MyrPalm-BirA* labelling of sucrose-gradient membrane fractions from cultured human cells: biotin versus no biotin

Cultured human cells expressing a plasma-membrane-anchored promiscuous biotin ligase (MyrPalm-BirA*) were first fractionated on a sucrose density gradient to enrich membranes. Biotinylated proteins were then captured from the fractions on streptavidin beads and identified by mass spectrometry. Cells given extra biotin are compared with cells not given biotin.

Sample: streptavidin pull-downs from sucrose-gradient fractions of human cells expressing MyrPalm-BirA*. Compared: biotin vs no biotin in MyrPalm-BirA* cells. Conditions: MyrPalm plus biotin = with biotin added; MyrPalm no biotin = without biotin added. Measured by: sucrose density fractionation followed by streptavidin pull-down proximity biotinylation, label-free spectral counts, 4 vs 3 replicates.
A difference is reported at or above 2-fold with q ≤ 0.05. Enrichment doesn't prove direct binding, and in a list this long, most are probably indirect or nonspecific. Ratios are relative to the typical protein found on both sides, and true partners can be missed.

Of 870 proteins tested, 124 were enriched.

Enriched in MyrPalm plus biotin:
gene	accession	name	fold_change	same_direction_in
SLC1A5	Q15758	Neutral amino acid transporter B(0)	21-fold	4/4
STEAP4	Q687X5	Metalloreductase STEAP4	16-fold	4/4
TFRC	P02786	Transferrin receptor protein 1	15-fold	4/4
HLA-A	P04439	HLA class I histocompatibility antigen, A alpha chain	11-fold	4/4
SLC16A3	O15427	Monocarboxylate transporter 4	9.2-fold	4/4
RAB7A	P51149	Ras-related protein Rab-7a	8.5-fold	4/4
SLC3A2	P08195	Amino acid transporter heavy chain SLC3A2	6.8-fold	4/4
SLC7A5	Q01650	Large neutral amino acids transporter small subunit 1	5.6-fold	4/4

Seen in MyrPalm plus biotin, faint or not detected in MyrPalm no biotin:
gene_name	accession	protein_name	replicates_detected
AHNAK	Q09666	Neuroblast differentiation-associated protein AHNAK	4/4
SLC12A7	Q9Y666	Solute carrier family 12 member 7	4/4
ATP1A1	P05023	Sodium/potassium-transporting ATPase subunit alpha-1	4/4
MCAM	P43121	Cell surface glycoprotein MUC18	4/4
ABCC1	P33527	Multidrug resistance-associated protein 1	4/4
ATP2B1	P20020	Plasma membrane calcium-transporting ATPase 1	4/4
IGSF3	O75054	Immunoglobulin superfamily member 3	4/4
EGFR	P00533	Epidermal growth factor receptor	4/4
SLC4A7	Q9Y6M7	Sodium bicarbonate cotransporter 3	4/4
EPB41L2	O43491	Band 4.1-like protein 2	4/4
PLD1	Q13393	Phospholipase D1	4/4
TRPM7	Q96QT4	Transient receptor potential cation channel subfamily M member 7	4/4
ITGB1	P05556	Integrin beta-1	4/4
PTPRF	P10586	Receptor-type tyrosine-protein phosphatase F	4/4
CEMIP2	Q9UHN6	Cell surface hyaluronidase CEMIP2	4/4
SLC12A2	P55011	Solute carrier family 12 member 2	4/4
SNAP23	O00161	Synaptosomal-associated protein 23	4/4
CXADR	P78310	Coxsackievirus and adenovirus receptor	4/4
ABCC5	O15440	ATP-binding cassette sub-family C member 5	4/4
ZDHHC5	Q9C0B5	Palmitoyltransferase ZDHHC5	4/4
MYOF	Q9NZM1	Myoferlin	4/4
VANGL1	Q8TAA9	Vang-like protein 1	4/4
IGF2R	P11717	Cation-independent mannose-6-phosphate receptor	4/4
SLC30A1	Q9Y6M5	Proton-coupled zinc antiporter SLC30A1	4/4
DSG2	Q14126	Desmoglein-2	4/4
ADCY9	O60503	Adenylate cyclase type 9	4/4
EPB41	P11171	Protein 4.1	4/4
ROBO1	Q9Y6N7	Roundabout homolog 1	4/4
IARS2	Q9NSE4	Isoleucine--tRNA ligase, mitochondrial	4/4
LYN	P07948	Tyrosine-protein kinase Lyn	4/4
JUP	P14923	Junction plakoglobin	4/4
ICAM1	P05362	Intercellular adhesion molecule 1	4/4
OLR1	P78380	Oxidized low-density lipoprotein receptor 1	4/4
BSG	P35613	Basigin	4/4
FASN	P49327	Fatty acid synthase	4/4
ATP13A3	Q9H7F0	Polyamine-transporting ATPase 13A3	4/4
BASP1	P80723	Brain acid soluble protein 1	4/4
STOM	P27105	Stomatin	4/4
HADHA	P40939	Trifunctional enzyme subunit alpha, mitochondrial	4/4
YES1	P07947	Tyrosine-protein kinase Yes	4/4
ROR2	Q01974	Tyrosine-protein kinase transmembrane receptor ROR2	4/4
ALCAM	Q13740	CD166 antigen	4/4
LNPEP	Q9UIQ6	Leucyl-cystinyl aminopeptidase	4/4
PLXNB2	O15031	Plexin-B2	4/4
SCRIB	Q14160	Protein scribble homolog	4/4
EPHA2	P29317	Ephrin type-A receptor 2	4/4
PKP4	Q99569	Plakophilin-4	4/4
TMEM51	Q9NW97	Transmembrane protein 51	4/4
ADCY3	O60266	Adenylate cyclase type 3	4/4
SLC38A1	Q9H2H9	Sodium-coupled neutral amino acid symporter 1	4/4
EPHB4	P54760	Ephrin type-B receptor 4	4/4
ACAT1	P24752	Acetyl-CoA acetyltransferase, mitochondrial	4/4
GNAI3	P08754	Guanine nucleotide-binding protein G(i) subunit alpha-3	4/4
CD44	P16070	CD44 antigen	4/4
MPP7	Q5T2T1	MAGUK p55 subfamily member 7	4/4
SLC39A6	Q13433	Zinc transporter ZIP6	4/4
SLC39A10	Q9ULF5	Zinc transporter ZIP10	4/4
CTNND1	O60716	Catenin delta-1	4/4
SLC7A6	Q92536	Y+L amino acid transporter 2	4/4
STEAP3	Q658P3	Metalloreductase STEAP3	4/4
ALDH18A1	P54886	Delta-1-pyrroline-5-carboxylate synthase	4/4
SLC38A2	Q96QD8	Sodium-coupled neutral amino acid symporter 2	4/4
RPS27A	P62979	Ubiquitin-ribosomal protein eS31 fusion protein	4/4
DLG1	Q12959	Disks large homolog 1	4/4
SLC5A3	P53794	Sodium/myo-inositol cotransporter	4/4
FARP1	Q9Y4F1	FERM, ARHGEF and pleckstrin domain-containing protein 1	4/4
HLA-C	P10321	HLA class I histocompatibility antigen, C alpha chain	4/4
SLC39A14	Q15043	Metal cation symporter ZIP14	4/4
FLVCR1	Q9Y5Y0	Choline/ethanolamine transporter FLVCR1	4/4
ADAM15	Q13444	Disintegrin and metalloproteinase domain-containing protein 15	4/4
SLITRK4	Q8IW52	SLIT and NTRK-like protein 4	4/4
KIAA1549	Q9HCM3	UPF0606 protein KIAA1549	4/4
NECTIN2	Q92692	Nectin-2	4/4
CNP	P09543	2',3'-cyclic-nucleotide 3'-phosphodiesterase	4/4
FLOT1	O75955	Flotillin-1	4/4
GPRC5A	Q8NFJ5	Retinoic acid-induced protein 3	4/4
NOTCH1	P46531	Neurogenic locus notch homolog protein 1	4/4
SLC6A6	P31641	Sodium- and chloride-dependent taurine transporter	4/4
SCARB1	Q8WTV0	Scavenger receptor class B member 1	4/4
TM9SF3	Q9HD45	Transmembrane 9 superfamily member 3	4/4
PANX1	Q96RD7	Pannexin-1	4/4
SLC6A8	P48029	Sodium- and chloride-dependent creatine transporter 1	4/4
EFR3A	Q14156	Protein EFR3 homolog A	4/4
SLC7A2	P52569	Cationic amino acid transporter 2	4/4
FERMT2	Q96AC1	Fermitin family homolog 2	4/4
SLCO4A1	Q96BD0	Solute carrier organic anion transporter family member 4A1	4/4
PODXL	O00592	Podocalyxin	4/4
SLC20A2	Q08357	Sodium-dependent phosphate transporter 2	4/4
SERPINH1	P50454	Serpin H1	4/4
HLA-H	P01893	Putative HLA class I histocompatibility antigen, alpha chain H	4/4
CCT7	Q99832	T-complex protein 1 subunit eta	4/4
HLA-B	P01889	HLA class I histocompatibility antigen, B alpha chain	4/4
ITGB5	P18084	Integrin beta-5	4/4
RAB13	P51153	Ras-related protein Rab-13	4/4
VAMP3	Q15836	Vesicle-associated membrane protein 3	4/4
CBARP	Q8N350	Voltage-dependent calcium channel beta subunit-associated regulatory protein	4/4
SLC22A5	O76082	Organic cation/carnitine transporter 2	4/4
LYPLA2	O95372	Acyl-protein thioesterase 2	4/4
CD46	P15529	Membrane cofactor protein	4/4
BDKRB2	P30411	B2 bradykinin receptor	4/4
EFNB1	P98172	Ephrin-B1	4/4
CSPG4	Q6UVK1	Chondroitin sulfate proteoglycan 4	4/4
LSR	Q86X29	Lipolysis-stimulated lipoprotein receptor	4/4
PRDX1	Q06830	Peroxiredoxin-1	4/4
SLC7A1	P30825	High affinity cationic amino acid transporter 1	4/4
RELL1	Q8IUW5	RELT-like protein 1	4/4
MPZL1	O95297	Myelin protein zero-like protein 1	4/4
KIRREL1	Q96J84	Kin of IRRE-like protein 1	4/4
SLC6A15	Q9H2J7	Sodium-dependent neutral amino acid transporter B(0)AT2	4/4
ECE1	P42892	Endothelin-converting enzyme 1	4/4
SLC2A1	P11166	Solute carrier family 2, facilitated glucose transporter member 1	4/4
ANKH	Q9HCJ1	Mineralization regulator ANKH	4/4
MDFIC	Q9P1T7	MyoD family inhibitor domain-containing protein	4/4
YKT6	O15498	Synaptobrevin homolog YKT6	4/4
HDHD5	Q9BXW7	Haloacid dehalogenase-like hydrolase domain-containing 5	4/4
HSD17B10	Q99714	3-hydroxyacyl-CoA dehydrogenase type-2	4/4

Enriched proteins are mainly plasma membrane transporters, channels and adhesion molecules, such as SLC1A5, SLC3A2 with SLC7A5, ATP1A1, TRPM7, NECTIN2, LSR and ITGB1, along with TFRC and HLA class I. Without added biotin, far fewer proteins are recovered, so many rows are detected only with biotin. Medium-derived biotin allows some background labelling in the untreated cells.